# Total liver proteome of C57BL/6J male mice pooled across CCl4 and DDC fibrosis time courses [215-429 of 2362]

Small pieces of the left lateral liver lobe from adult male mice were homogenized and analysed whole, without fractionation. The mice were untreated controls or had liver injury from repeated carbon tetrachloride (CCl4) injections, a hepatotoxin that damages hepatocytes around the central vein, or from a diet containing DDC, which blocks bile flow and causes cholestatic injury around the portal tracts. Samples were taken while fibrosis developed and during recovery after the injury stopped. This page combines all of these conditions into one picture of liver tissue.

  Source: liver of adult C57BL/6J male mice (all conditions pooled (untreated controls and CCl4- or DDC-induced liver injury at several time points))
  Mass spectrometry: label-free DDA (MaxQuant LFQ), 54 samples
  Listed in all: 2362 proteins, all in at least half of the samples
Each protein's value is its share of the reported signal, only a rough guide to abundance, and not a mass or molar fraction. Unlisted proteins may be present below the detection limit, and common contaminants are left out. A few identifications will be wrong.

215. Decr1 2,4-dienoyl-CoA reductase [(3E)-enoyl-CoA-producing], mitochondrial [Q9CQ62]  0.084%
216. Glyat Glycine N-acyltransferase [Q91XE0]  0.084%
217. Uba1 Ubiquitin-like modifier-activating enzyme 1 [Q02053]  0.084%
218. Atp5f1c ATP synthase F(1) complex subunit gamma, mitochondrial [Q91VR2]  0.083%
219. Cse1l Exportin-2 [Q9ERK4]  0.083%
220. Qdpr Dihydropteridine reductase [Q8BVI4]  0.082%
221. Akr1d1 Aldo-keto reductase family 1 member D1 [Q8VCX1]  0.082%
222. Cyp2e1 Cytochrome P450 2E1 [Q05421]  0.081%
223. Grhpr Glyoxylate reductase/hydroxypyruvate reductase [Q91Z53]  0.081%
224. Rps9 Small ribosomal subunit protein uS4 [Q6ZWN5]  0.081%
225. Pzp Pregnancy zone protein [Q61838]  0.081%
226. Gulo L-gulonolactone oxidase [P58710]  0.08%
227. Ganab Neutral alpha-glucosidase AB [Q8BHN3]  0.079%
228. Ndufs1 NADH-ubiquinone oxidoreductase 75 kDa subunit, mitochondrial [Q91VD9]  0.079%
229. Hoga1 4-hydroxy-2-oxoglutarate aldolase, mitochondrial [Q9DCU9]  0.079%
230. Nipsnap1 Protein NipSnap homolog 1 [O55125]  0.078%
231. Dld Dihydrolipoyl dehydrogenase, mitochondrial [O08749]  0.078%
232. Rpl3 Large ribosomal subunit protein uL3 [P27659]  0.078%
233. Ppa1 Inorganic pyrophosphatase [Q9D819]  0.078%
234. Ces1 Liver carboxylesterase 1 [Q8VCC2]  0.078%
235. Rpsa Small ribosomal subunit protein uS2 [P14206]  0.077%
236. Ces2e Pyrethroid hydrolase Ces2e [Q8BK48]  0.076%
237. Mtarc1 Mitochondrial amidoxime-reducing component 1 [Q9CW42]  0.076%
238. Acat2 Acetyl-CoA acetyltransferase, cytosolic [Q8CAY6]  0.076%
239. Cpt2 Carnitine O-palmitoyltransferase 2, mitochondrial [P52825]  0.075%
240. Mtarc2 Mitochondrial amidoxime reducing component 2 [Q922Q1]  0.075%
241. Hbb-b1 Hemoglobin subunit beta-1 [P02088]  0.075%
242. Nme1 Nucleoside diphosphate kinase A [P15532]  0.074%
243. Tufm Elongation factor Tu, mitochondrial [Q8BFR5]  0.074%
244. Echs1 Enoyl-CoA hydratase, mitochondrial [Q8BH95]  0.073%
245. Hsp90aa1 Heat shock protein HSP 90-alpha [P07901]  0.073%
246. Suclg1 Succinate--CoA ligase [ADP/GDP-forming] subunit alpha, mitochondrial [Q9WUM5]  0.073%
247. Hsd11b1 11-beta-hydroxysteroid dehydrogenase 1 [P50172]  0.071%
248. Dpyd Dihydropyrimidine dehydrogenase [NADP(+)] [Q8CHR6]  0.071%
249. Csad Cysteine sulfinic acid decarboxylase [Q9DBE0]  0.07%
250. Ppib Peptidyl-prolyl cis-trans isomerase B [P24369]  0.07%
251. Fdps Farnesyl pyrophosphate synthase [Q920E5]  0.069%
252. Pdia4 Protein disulfide-isomerase A4 [P08003]  0.069%
253. Rpl6 Large ribosomal subunit protein eL6 [P47911]  0.069%
254. Stard10 START domain-containing protein 10 [Q9JMD3]  0.069%
255. Ivd Isovaleryl-CoA dehydrogenase, mitochondrial [Q9JHI5]  0.068%
256. Mccc1 Methylcrotonoyl-CoA carboxylase subunit alpha, mitochondrial [Q99MR8]  0.068%
257. Pfn1 Profilin-1 [P62962]  0.068%
258. Cs Citrate synthase, mitochondrial [Q9CZU6]  0.068%
259. Pbld2 Phenazine biosynthesis-like domain-containing protein 2 [Q9CXN7]  0.067%
260. Cbr1 Carbonyl reductase [NADPH] 1 [P48758]  0.067%
261. Dpys Dihydropyrimidinase [Q9EQF5]  0.067%
262. Pgam1 Phosphoglycerate mutase 1 [Q9DBJ1]  0.066%
263. Etfdh Electron transfer flavoprotein-ubiquinone oxidoreductase, mitochondrial [Q921G7]  0.066%
264. Atp5pb ATP synthase peripheral stalk subunit b, mitochondrial [Q9CQQ7]  0.065%
265. Rpl18 Large ribosomal subunit protein eL18 [P35980]  0.065%
266. Aldh3a2 Aldehyde dehydrogenase family 3 member A2 [P47740]  0.065%
267. Fmo1 Flavin-containing monooxygenase 1 [P50285]  0.065%
268. Rps2 Small ribosomal subunit protein uS5 [P25444]  0.065%
269. Iqgap2 Ras GTPase-activating-like protein IQGAP2 [Q3UQ44]  0.065%
270. Ctsd Cathepsin D [P18242]  0.064%
271. Mug1 Murinoglobulin-1 [P28665]  0.064%
272. Qprt Nicotinate-nucleotide pyrophosphorylase [carboxylating] [Q91X91]  0.064%
273. Cyp2d9 Cytochrome P450 2D9 [P11714]  0.063%
274. Akr1c13 Aldo-keto reductase family 1 member C13 [Q8VC28]  0.062%
275. Pgd 6-phosphogluconate dehydrogenase, decarboxylating [Q9DCD0]  0.062%
276. Etfb Electron transfer flavoprotein subunit beta [Q9DCW4]  0.062%
277. Rps3a Small ribosomal subunit protein eS1 [P97351]  0.062%
278. Copa Coatomer subunit alpha [Q8CIE6]  0.062%
279. Arhgdia Rho GDP-dissociation inhibitor 1 [Q99PT1]  0.061%
280. Hnrnpa3 Heterogeneous nuclear ribonucleoprotein A3 [Q8BG05]  0.061%
281. Sult1a1 Sulfotransferase 1A1 [P52840]  0.06%
282. Rpl13 Large ribosomal subunit protein eL13 [P47963]  0.06%
283. Gpi Glucose-6-phosphate isomerase [P06745]  0.06%
284. Rps16 Small ribosomal subunit protein uS9 [P14131]  0.06%
285. Hdlbp Vigilin [Q8VDJ3]  0.06%
286. Gsta1 Glutathione S-transferase A1 [P13745]  0.059%
287. Arf1 ADP-ribosylation factor 1 [P84078]  0.059%
288. Gbe1 1,4-alpha-glucan-branching enzyme [Q9D6Y9]  0.059%
289. Rps6 Small ribosomal subunit protein eS6 [P62754]  0.059%
290. Cyp27a1 Sterol 26-hydroxylase, mitochondrial [Q9DBG1]  0.059%
291. Pnp Purine nucleoside phosphorylase [P23492]  0.058%
292. Ddost Dolichyl-diphosphooligosaccharide--protein glycosyltransferase 48 kDa subunit [O54734]  0.058%
293. Sucla2 Succinate--CoA ligase [ADP-forming] subunit beta, mitochondrial [Q9Z2I9]  0.058%
294. Amdhd1 Probable imidazolonepropionase [Q9DBA8]  0.058%
295. Kmo Kynurenine 3-monooxygenase [Q91WN4]  0.058%
296. Eprs1 Bifunctional glutamate/proline--tRNA ligase [Q8CGC7]  0.058%
297. Acox2 Peroxisomal acyl-coenzyme A oxidase 2 [Q9QXD1]  0.057%
298. Ogdh 2-oxoglutarate dehydrogenase complex component E1 [Q60597]  0.057%
299. Ugt2a3 UDP-glucuronosyltransferase 2A3 [Q8BWQ1]  0.057%
300. Alad Delta-aminolevulinic acid dehydratase [P10518]  0.056%
301. Pipox Peroxisomal sarcosine oxidase [Q9D826]  0.056%
302. Eppk1 Epiplakin [Q8R0W0]  0.056%
303. Hnrnpa2b1 Heterogeneous nuclear ribonucleoproteins A2/B1 [O88569]  0.055%
304. Hyou1 Hypoxia up-regulated protein 1 [Q9JKR6]  0.055%
305. Rpl5 Large ribosomal subunit protein uL18 [P47962]  0.054%
306. Anxa2 Annexin A2 [P07356]  0.054%
307. Khk Ketohexokinase [P97328]  0.054%
308. Hnrnpu Heterogeneous nuclear ribonucleoprotein U [Q8VEK3]  0.054%
309. Pkm Pyruvate kinase PKM [P52480]  0.053%
310. Pcca Propionyl-CoA carboxylase alpha chain, mitochondrial [Q91ZA3]  0.053%
311. Atp5mf ATP synthase F(0) complex subunit f, mitochondrial [P56135]  0.053%
312. Trap1 Heat shock protein 75 kDa, mitochondrial [Q9CQN1]  0.053%
313. Ndrg2 Protein NDRG2 [Q9QYG0]  0.053%
314. Cyp1a2 Cytochrome P450 1A2 [P00186]  0.053%
315. Dync1h1 Cytoplasmic dynein 1 heavy chain 1 [Q9JHU4]  0.053%
316. Fgb Fibrinogen beta chain [Q8K0E8]  0.052%
317. Sec23a Protein transport protein Sec23A [Q01405]  0.052%
318. Chdh Choline dehydrogenase, mitochondrial [Q8BJ64]  0.052%
319. Eci1 Enoyl-CoA delta isomerase 1, mitochondrial [P42125]  0.052%
320. Shmt1 Serine hydroxymethyltransferase, cytosolic [P50431]  0.052%
321. Pccb Propionyl-CoA carboxylase beta chain, mitochondrial [Q99MN9]  0.052%
322. Rps7 Small ribosomal subunit protein eS7 [P62082]  0.051%
323. Baat Bile acid-CoA:amino acid N-acyltransferase [Q91X34]  0.051%
324. Msn Moesin [P26041]  0.051%
325. Fgg Fibrinogen gamma chain [Q8VCM7]  0.051%
326. Prdx4 Peroxiredoxin-4 [O08807]  0.051%
327. Ndufv1 NADH dehydrogenase [ubiquinone] flavoprotein 1, mitochondrial [Q91YT0]  0.05%
328. Cbs Cystathionine beta-synthase [Q91WT9]  0.05%
329. Rpl8 Large ribosomal subunit protein uL2 [P62918]  0.05%
330. Suclg2 Succinate--CoA ligase [GDP-forming] subunit beta, mitochondrial [Q9Z2I8]  0.05%
331. Cpt1a Carnitine O-palmitoyltransferase 1, liver isoform [P97742]  0.05%
332. Mvp Major vault protein [Q9EQK5]  0.049%
333. Lonp1 Lon protease homolog, mitochondrial [Q8CGK3]  0.049%
334. Gclc Glutamate--cysteine ligase catalytic subunit [P97494]  0.049%
335. Gstm2 Glutathione S-transferase Mu 2 [P15626]  0.048%
336. Amacr Alpha-methylacyl-CoA racemase [O09174]  0.048%
337. Selenbp1 Methanethiol oxidase [P17563]  0.048%
338. Agxt2 Alanine--glyoxylate aminotransferase 2, mitochondrial [Q3UEG6]  0.047%
339. Acaca Acetyl-CoA carboxylase 1 [Q5SWU9]  0.046%
340. Bphl Serine hydrolase BPHL [Q8R164]  0.046%
341. Ywhaz 14-3-3 protein zeta/delta [P63101]  0.046%
342. Mtch2 Mitochondrial carrier homolog 2 [Q791V5]  0.046%
343. Nit2 Omega-amidase NIT2 [Q9JHW2]  0.046%
344. Abhd14b Putative protein-lysine deacylase ABHD14B [Q8VCR7]  0.046%
345. Rpl23 Large ribosomal subunit protein uL14 [P62830]  0.046%
346. Ndufa9 NADH dehydrogenase [ubiquinone] 1 alpha subcomplex subunit 9, mitochondrial [Q9DC69]  0.046%
347. Pdia6 Protein disulfide-isomerase A6 [Q922R8]  0.045%
348. Cct3 T-complex protein 1 subunit gamma [P80318]  0.045%
349. Urah 5-hydroxyisourate hydrolase [Q9CRB3]  0.045%
350. H6pd GDH/6PGL endoplasmic bifunctional protein [Q8CFX1]  0.045%
351. Pbld1 Phenazine biosynthesis-like domain-containing protein 1 [Q9DCG6]  0.044%
352. Xdh Xanthine dehydrogenase/oxidase [Q00519]  0.044%
353. Ywhae 14-3-3 protein epsilon [P62259]  0.044%
354. Entpd5 Ectonucleoside triphosphate diphosphohydrolase 5 [Q9WUZ9]  0.044%
355. Rps11 Small ribosomal subunit protein uS17 [P62281]  0.044%
356. Rps14 Small ribosomal subunit protein uS11 [P62264]  0.044%
357. Lmna Prelamin-A/C [P48678]  0.044%
358. Dbt Lipoamide acyltransferase component of branched-chain alpha-keto acid dehydrogenase complex, mitochondrial [P53395]  0.044%
359. Pabpc1 Polyadenylate-binding protein 1 [P29341]  0.043%
360. Kyat3 Kynurenine--oxoglutarate transaminase 3 [Q71RI9]  0.043%
361. Atp5mg ATP synthase F(0) complex subunit g, mitochondrial [Q9CPQ8]  0.043%
362. Mmut Methylmalonyl-CoA mutase, mitochondrial [P16332]  0.043%
363. Cyb5a Cytochrome b5 [P56395]  0.043%
364. Rps18 Small ribosomal subunit protein uS13 [P62270]  0.043%
365. Acss2 Acetyl-coenzyme A synthetase, cytoplasmic [Q9QXG4]  0.042%
366. Plec Plectin [Q9QXS1]  0.042%
367. Cryz Quinone oxidoreductase [P47199]  0.042%
368. Rpl11 Large ribosomal subunit protein uL5 [Q9CXW4]  0.041%
369. Gpt2 Alanine aminotransferase 2 [Q8BGT5]  0.041%
370. Tubb2a Tubulin beta-2A chain [Q7TMM9]  0.041%
371. Rps13 Small ribosomal subunit protein uS15 [P62301]  0.041%
372. Tcp1 T-complex protein 1 subunit alpha [P11983]  0.041%
373. Oplah 5-oxoprolinase [Q8K010]  0.041%
374. Glul Glutamine synthetase [P15105]  0.041%, seen in 53 of 54
375. Ncl Nucleolin [P09405]  0.04%
376. Acad11 Acyl-CoA dehydrogenase family member 11 [Q80XL6]  0.04%
377. Sfxn1 Sideroflexin-1 [Q99JR1]  0.04%
378. Vdac2 Non-selective voltage-gated ion channel VDAC2 [Q60930]  0.04%
379. Hspg2 Basement membrane-specific heparan sulfate proteoglycan core protein [Q05793]  0.04%
380. Slc25a15 Mitochondrial ornithine transporter 1 [Q9WVD5]  0.04%
381. Rpl10/Rpl10l Large ribosomal subunit protein uL16 [Q6ZWV3]  0.04%
382. Crot Peroxisomal carnitine O-octanoyltransferase [Q9DC50]  0.039%
383. Cyp2c70 Cytochrome P450 2C70 [Q91W64]  0.039%
384. Canx Calnexin [P35564]  0.039%
385. Dars1 Aspartate--tRNA ligase, cytoplasmic [Q922B2]  0.039%
386. Gls2 Glutaminase liver isoform, mitochondrial [Q571F8]  0.039%
387. Vars1 Valine--tRNA ligase [Q9Z1Q9]  0.038%
388. Prdx2 Peroxiredoxin-2 [Q61171]  0.038%
389. Sec31a Protein transport protein Sec31A [Q3UPL0]  0.038%
390. Dhrs4 Dehydrogenase/reductase SDR family member 4 [Q99LB2]  0.038%
391. Cfl1 Cofilin-1 [P18760]  0.038%
392. Vdac3 Non-selective voltage-gated ion channel VDAC3 [Q60931]  0.038%
393. Ndufa10 NADH dehydrogenase [ubiquinone] 1 alpha subcomplex subunit 10, mitochondrial [Q99LC3]  0.038%
394. Rpl27 Large ribosomal subunit protein eL27 [P61358]  0.038%
395. Rpl14 Large ribosomal subunit protein eL14 [Q9CR57]  0.038%
396. Atp2a2 Sarcoplasmic/endoplasmic reticulum calcium ATPase 2 [O55143]  0.037%
397. Lrpprc Leucine-rich PPR motif-containing protein, mitochondrial [Q6PB66]  0.037%
398. Ttpa Alpha-tocopherol transfer protein [Q8BWP5]  0.037%
399. Slc25a10 Mitochondrial dicarboxylate carrier [Q9QZD8]  0.037%
400. Pcbp1 Poly(rC)-binding protein 1 [P60335]  0.037%
401. Cct2 T-complex protein 1 subunit beta [P80314]  0.036%
402. Msra Mitochondrial peptide methionine sulfoxide reductase [Q9D6Y7]  0.036%
403. Rpl9 Large ribosomal subunit protein uL6 [P51410]  0.036%
404. Rps15a Small ribosomal subunit protein uS8 [P62245]  0.036%
405. Wdr1 WD repeat-containing protein 1 [O88342]  0.036%
406. Txnrd1 Thioredoxin reductase 1, cytoplasmic [Q9JMH6]  0.036%
407. Hspa4 Heat shock 70 kDa protein 4 [Q61316]  0.036%
408. Ap2a2 AP-2 complex subunit alpha-2 [P17427]  0.036%
409. Isoc2a Isochorismatase domain-containing protein 2A [P85094]  0.036%
410. Ddx3x/D1Pas1 ATP-dependent RNA helicase DDX3X [Q62167]  0.036%
411. Glo1 Lactoylglutathione lyase [Q9CPU0]  0.036%
412. Ces3b Carboxylesterase 3B [Q8VCU1]  0.035%, seen in 48 of 54
413. Cct8 T-complex protein 1 subunit theta [P42932]  0.035%
414. Prdx5 Peroxiredoxin-5, mitochondrial [P99029]  0.035%
415. Pecr Peroxisomal trans-2-enoyl-CoA reductase [Q99MZ7]  0.035%
416. Ran GTP-binding nuclear protein Ran [P62827]  0.035%
417. Flnb Filamin-B [Q80X90]  0.035%
418. Slc25a20 Mitochondrial carnitine/acylcarnitine carrier protein [Q9Z2Z6]  0.035%
419. Lcp1 Plastin-2 [Q61233]  0.035%
420. Cct4 T-complex protein 1 subunit delta [P80315]  0.035%
421. Ndufs3 NADH dehydrogenase [ubiquinone] iron-sulfur protein 3, mitochondrial [Q9DCT2]  0.035%
422. Copg1 Coatomer subunit gamma-1 [Q9QZE5]  0.035%
423. Dlst Dihydrolipoyllysine-residue succinyltransferase component of 2-oxoglutarate dehydrogenase complex, mitochondrial [Q9D2G2]  0.035%
424. Actr3 Actin-related protein 3 [Q99JY9]  0.035%
425. Kynu Kynureninase [Q9CXF0]  0.034%
426. Rpl10a Large ribosomal subunit protein uL1 [P53026]  0.034%
427. Hnrnpk Heterogeneous nuclear ribonucleoprotein K [P61979]  0.034%
428. Rnh1 Ribonuclease inhibitor [Q91VI7]  0.034%
429. Rpl15 Large ribosomal subunit protein eL15 [Q9CZM2]  0.034%